## Fhod1 (Formin homology 2 domain containing 1) in Rattus norvegicus

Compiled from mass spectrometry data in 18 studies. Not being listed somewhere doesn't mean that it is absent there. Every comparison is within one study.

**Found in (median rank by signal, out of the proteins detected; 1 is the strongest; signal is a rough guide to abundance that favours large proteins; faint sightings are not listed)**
  submandibular gland	#240 of 4700 (1 study)
  lung	#830 of 7600 (2 studies, 740 to 920)
  blood	#450 of 1400 (1 study)
  plantaris muscle	#740 of 1100 (1 study)
  skeletal muscle	#1400 of 3400 (1 study)
  heart primordium	#2800 of 7200 (1 study)
  primitive heart tube	#2700 of 7100 (1 study)
  cultured neuronal cells	#2700 of 6300 (1 study)
  kidney	#3000 of 7300 (3 studies, 1600 to 3600)
  glomerulus	#2800 of 6200 (1 study)
  heart	#3600 of 6700 (1 study)
  neurointermediate lobe of pituitary	#3800 of 7400 (2 studies, 3300 to 4300)
  NR8383 cells	#3900 of 6000 (1 study)
  bone marrow mesenchymal stromal cells	#5100 of 7300 (1 study)

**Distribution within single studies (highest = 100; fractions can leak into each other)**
  lung 100, skeletal muscle 58, kidney 19

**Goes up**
  NHE6 knockout vs wild type [hippocampus of 8.5-month-old male rats]: 1.7× (n=7)
  Tbx18 transduction vs GFP transduction [neonatal rat ventricular myocytes in culture]: 1.8× (n=5)

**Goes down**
  3 days of differentiation vs undifferentiated myoblasts [membrane-enriched fraction of rat L6 myoblast cell line differentiated into myotubes]: 1.5× (n=3)
  7-day myotubes vs undifferentiated myoblasts [membrane-enriched fraction of rat L6 myoblast cell line differentiated into myotubes]: 1.5× (n=3)

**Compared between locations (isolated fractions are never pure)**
  tubules vs glomeruli, after ex vivo perifusion [Rattus norvegicus]: 4.9× lower (n=3)
  lung vs kidney [Rattus norvegicus]: 5× higher (n=4)
  leg muscle vs kidney [Rattus norvegicus]: 3.4× higher (n=4)